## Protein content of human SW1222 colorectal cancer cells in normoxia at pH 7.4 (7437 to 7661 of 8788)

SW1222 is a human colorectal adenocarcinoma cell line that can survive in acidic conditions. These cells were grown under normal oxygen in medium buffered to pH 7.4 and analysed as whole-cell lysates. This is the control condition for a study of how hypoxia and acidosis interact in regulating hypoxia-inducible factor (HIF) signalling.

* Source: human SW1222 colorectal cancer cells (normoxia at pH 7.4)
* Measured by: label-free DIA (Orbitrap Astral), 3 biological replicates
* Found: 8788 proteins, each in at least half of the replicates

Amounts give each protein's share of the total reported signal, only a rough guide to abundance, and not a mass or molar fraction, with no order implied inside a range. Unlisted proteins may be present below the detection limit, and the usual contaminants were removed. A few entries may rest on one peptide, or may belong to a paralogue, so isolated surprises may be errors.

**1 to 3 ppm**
A1CF (APOBEC1 complementation factor); AASDH (Beta-alanine-activating enzyme); ABCD1 (ATP-binding cassette sub-family D member 1); ABHD2 (Monoacylglycerol lipase ABHD2); ABHD4 ((Lyso)-N-acylphosphatidylethanolamine lipase); ACVR1 (Activin receptor type-1); ADCY3 (Adenylate cyclase type 3); AFMID (Kynurenine formamidase); ALS2 (Alsin); ANKRD39 (Ankyrin repeat domain-containing protein 39).
ARHGAP29 (Rho GTPase-activating protein 29); ARHGEF26 (Rho guanine nucleotide exchange factor 26); ASPM (Abnormal spindle-like microcephaly-associated protein); ATG4A (Cysteine protease ATG4A); ATG4C (Cysteine protease ATG4C); ATP1A3 (Sodium/potassium-transporting ATPase subunit alpha-3); ATP8A1 (Phospholipid-transporting ATPase IA); ATPSCKMT (ATP synthase subunit C lysine N-methyltransferase); B3GLCT (Beta-1,3-glucosyltransferase); B9D1 (B9 domain-containing protein 1).
BACH1 (Transcription regulator protein BACH1); BLOC1S6 (Biogenesis of lysosome-related organelles complex 1 subunit 6); BTBD10 (BTB/POZ domain-containing protein 10); C1orf52 (UPF0690 protein C1orf52); C3orf33 (Protein C3orf33); CBFA2T2 (Protein CBFA2T2); CCDC32 (Coiled-coil domain-containing protein 32); CCDC34 (Coiled-coil domain-containing protein 34); CCL24 (C-C motif chemokine 24); CCM2 (Cerebral cavernous malformations 2 protein).
CDH13 (Cadherin-13); CDIN1 (CDAN1-interacting nuclease 1); CDK19 (Cyclin-dependent kinase 19); CEBPA (CCAAT/enhancer-binding protein alpha); CES2 (Cocaine esterase); CMC2 (COX assembly mitochondrial protein 2 homolog); CNPY4 (Protein canopy homolog 4); COL17A1 (Collagen alpha-1(XVII) chain); COX7B (Cytochrome c oxidase subunit 7B, mitochondrial); CP (Ceruloplasmin).
CRBN (Protein cereblon); CTDNEP1 (CTD nuclear envelope phosphatase 1); CYFIP2 (Cytoplasmic FMR1-interacting protein 2); DCAF5 (DDB1- and CUL4-associated factor 5); DCP2 (m7GpppN-mRNA hydrolase); DDHD1 (Phospholipase DDHD1); DDIT4 (DNA damage-inducible transcript 4 protein); DEF8 (Differentially expressed in FDCP 8 homolog); DEGS1 (Sphingolipid delta(4)-desaturase DES1); DENND11 (DENN domain-containing protein 11).
DEPDC1 (DEP domain-containing protein 1A); DEPTOR (DEP domain-containing mTOR-interacting protein); DERL2 (Derlin-2); DIPK1A (Divergent protein kinase domain 1A); DMTN (Dematin); DMXL2 (DmX-like protein 2); DNMT3A (DNA (cytosine-5)-methyltransferase 3A); EDARADD (Ectodysplasin-A receptor-associated adapter protein); ELF2 (ETS-related transcription factor Elf-2); FBXL4 (F-box/LRR-repeat protein 4).
FBXW5 (F-box/WD repeat-containing protein 5); FEZ2 (Fasciculation and elongation protein zeta-2); FGGY (FGGY carbohydrate kinase domain-containing protein); FKBP14 (Peptidyl-prolyl cis-trans isomerase FKBP14); FOXJ2 (Forkhead box protein J2); FOXQ1 (Forkhead box protein Q1); FRS2 (Fibroblast growth factor receptor substrate 2); FURIN (Furin); FZD6 (Frizzled-6); G6PC3 (Glucose-6-phosphatase 3).
GCNT3 (Beta-1,3-galactosyl-O-glycosyl-glycoprotein beta-1,6-N-acetylglucosaminyltransferase 3); GIPC2 (PDZ domain-containing protein GIPC2); GLYCTK (Glycerate kinase); GNA13 (Guanine nucleotide-binding protein subunit alpha-13); GNG12 (Guanine nucleotide-binding protein G(I)/G(S)/G(O) subunit gamma-12); GSTT2/GSTT2B (Glutathione S-transferase theta-2); GUCY2C (Guanylyl cyclase C); HBP1 (HMG box-containing protein 1); HDAC10 (Polyamine deacetylase HDAC10); HEXD (Hexosaminidase D).
HGSNAT (Heparan-alpha-glucosaminide N-acetyltransferase); HIF1A (Hypoxia-inducible factor 1-alpha); HJURP (Holliday junction recognition protein); HMG20B (SWI/SNF-related matrix-associated actin-dependent regulator of chromatin subfamily E member 1-related); HSP90AB4P (Putative heat shock protein HSP 90-beta 4); HYLS1 (Centriolar and ciliogenesis-associated protein HYLS1); IFT46 (Intraflagellar transport protein 46 homolog); IFT88 (Intraflagellar transport protein 88 homolog); IMUP (Immortalization up-regulated protein); INO80D (INO80 complex subunit D).
INPP5A (Inositol polyphosphate-5-phosphatase A); IP6K2 (Inositol hexakisphosphate kinase 2); IRF9 (Interferon regulatory factor 9); IRS1 (Insulin receptor substrate 1); JARID2 (Protein Jumonji); JOSD2 (Josephin-2); KATNIP (Katanin-interacting protein); KBTBD4 (Kelch repeat and BTB domain-containing protein 4); KDM2B (Lysine-specific demethylase 2B); KDM7A (Lysine-specific demethylase 7A).
KLHDC3 (Kelch domain-containing protein 3); KLHL25 (Kelch-like protein 25); KMT5B (Histone-lysine N-methyltransferase KMT5B); LECT2 (Leukocyte cell-derived chemotaxin-2); LGR5 (Leucine-rich repeat-containing G-protein coupled receptor 5); LIN7B (Protein lin-7 homolog B); LIPE (Hormone-sensitive lipase); LMF1 (Lipase maturation factor 1); LPAR2 (Lysophosphatidic acid receptor 2); LTBP4 (Latent-transforming growth factor beta-binding protein 4).
LYSMD1 (LysM and putative peptidoglycan-binding domain-containing protein 1); MAGEA6 (Melanoma-associated antigen 6); MAP1B (Microtubule-associated protein 1B); MAP3K11 (Mitogen-activated protein kinase kinase kinase 11); MAP3K6 (Mitogen-activated protein kinase kinase kinase 6); MAP3K9 (Mitogen-activated protein kinase kinase kinase 9); MAST2 (Microtubule-associated serine/threonine-protein kinase 2); MAST3 (Microtubule-associated serine/threonine-protein kinase 3); MBD4 (Methyl-CpG-binding domain protein 4); MBTD1 (MBT domain-containing protein 1).
MED13L (Mediator of RNA polymerase II transcription subunit 13-like); MED30 (Mediator of RNA polymerase II transcription subunit 30); MEF2A (Myocyte-specific enhancer factor 2A); MEX3C (RNA-binding E3 ubiquitin-protein ligase MEX3C); MGAT3 (Beta-1,4-mannosyl-glycoprotein 4-beta-N-acetylglucosaminyltransferase); MITD1 (MIT domain-containing protein 1); MLH3 (DNA mismatch repair protein Mlh3); MMP15 (Matrix metalloproteinase-15); MNX1 (Motor neuron and pancreas homeobox protein 1); MOCS1 (Molybdenum cofactor biosynthesis protein 1).
MT-ND2 (NADH-ubiquinone oxidoreductase chain 2); MTBP (Mdm2-binding protein); MTERF1 (Transcription termination factor 1, mitochondrial); MYO5A (Unconventional myosin-Va); NBEAL1 (Neurobeachin-like protein 1); NCOA1 (Nuclear receptor coactivator 1); NDFIP2 (NEDD4 family-interacting protein 2); NDST1 (Bifunctional heparan sulfate N-deacetylase/N-sulfotransferase 1); NDUFAB1 (Acyl carrier protein, mitochondrial); NEU3 (Sialidase-3).
NFIL3 (Nuclear factor interleukin-3-regulated protein); OLFM4 (Olfactomedin-4); OMD (Osteomodulin); ORMDL1 (ORM1-like protein 1); OSER1 (Oxidative stress-responsive serine-rich protein 1); PAGR1 (PAXIP1-associated glutamate-rich protein 1); PANK3 (Pantothenate kinase 3); PCNX3 (Pecanex-like protein 3); PCSK6 (Proprotein convertase subtilisin/kexin type 6); PDP2 ([Pyruvate dehydrogenase [acetyl-transferring]]-phosphatase 2, mitochondrial).
PEX13 (Peroxisomal membrane protein PEX13); PGPEP1 (Pyroglutamyl-peptidase 1); PHF20L1 (PHD finger protein 20-like protein 1); PIGB (GPI alpha-1,2-mannosyltransferase 3); POMT1 (Protein O-mannosyl-transferase 1); PON3 (Serum paraoxonase/lactonase 3); PPARGC1B (Peroxisome proliferator-activated receptor gamma coactivator 1-beta); PPP1R35 (Protein phosphatase 1 regulatory subunit 35); PPT2 (Lysosomal thioesterase PPT2); PTPRS (Receptor-type tyrosine-protein phosphatase S).
RAB27B (Ras-related protein Rab-27B); RAB40C (Ras-related protein Rab-40C); RAPGEF1 (Rap guanine nucleotide exchange factor 1); RBBP9 (Serine hydrolase RBBP9); REXO1 (RNA exonuclease 1 homolog); RGN (Regucalcin); RGP1 (RAB6A-GEF complex partner protein 2); RNF146 (E3 ubiquitin-protein ligase RNF146); RNF43 (E3 ubiquitin-protein ligase RNF43); RSPRY1 (RING finger and SPRY domain-containing protein 1).
RXYLT1 (Ribitol-5-phosphate xylosyltransferase 1); SCMH1 (Polycomb protein SCMH1); SGPP2 (Sphingosine-1-phosphate phosphatase 2); SIDT2 (SID1 transmembrane family member 2); SIRT7 (NAD-dependent protein deacetylase sirtuin-7); SKA2 (Spindle and kinetochore-associated protein 2); SLC38A7 (Sodium-coupled neutral amino acid transporter 7); SLC39A11 (Zinc transporter ZIP11); SNAPIN (SNARE-associated protein Snapin); SNCG (Gamma-synuclein).
SNX11 (Sorting nexin-11); SNX29 (Sorting nexin-29); SPG11 (Spatacsin); SPRED2 (Sprouty-related, EVH1 domain-containing protein 2); STARD5 (StAR-related lipid transfer protein 5); STRADA (STE20-related kinase adapter protein alpha); STRIP2 (Striatin-interacting protein 2); SYBU (Syntabulin); TAF1B (TATA box-binding protein-associated factor RNA polymerase I subunit B); TAF1D (TATA box-binding protein-associated factor RNA polymerase I subunit D).
TEPSIN (AP-4 complex accessory subunit Tepsin); TESK2 (Dual specificity testis-specific protein kinase 2); TESMIN (Tesmin); THTPA (Thiamine-triphosphatase); TIAM1 (Rho guanine nucleotide exchange factor TIAM1); TIMP3 (Metalloproteinase inhibitor 3); TMEM167B (Protein kish-B); TMEM177 (Transmembrane protein 177); TMEM192 (Transmembrane protein 192); TMEM237 (Transmembrane protein 237).
TMEM242 (Transmembrane protein 242); TMEM254 (Transmembrane protein 254); TMEM39A (Transmembrane protein 39A); TNFRSF10A (Tumor necrosis factor receptor superfamily member 10A); TRIM3 (Tripartite motif-containing protein 3); TRIM37 (E3 ubiquitin-protein ligase TRIM37); TRPM7 (Transient receptor potential cation channel subfamily M member 7); TTC39B (Tetratricopeptide repeat protein 39B); TTC8 (Tetratricopeptide repeat protein 8); UBE2J2 (Ubiquitin-conjugating enzyme E2 J2).
UBE3D (E3 ubiquitin-protein ligase E3D); UBTD2 (Ubiquitin domain-containing protein 2); UNC13B (Protein unc-13 homolog B); USPL1 (SUMO-specific isopeptidase USPL1); VMA12 (Vacuolar ATPase assembly protein VMA12); WASF1 (Actin-binding protein WASF1); WDCP (WD repeat and coiled-coil-containing protein); YAF2 (YY1-associated factor 2); ZDHHC7 (Palmitoyltransferase ZDHHC7); ZNF124 (Zinc finger protein 124).
ZNF202 (Zinc finger protein 202); ZNF317 (Zinc finger protein 317); ZNF589 (Zinc finger protein 589); ZNF845 (Zinc finger protein 845); ZNF92 (Zinc finger protein 92).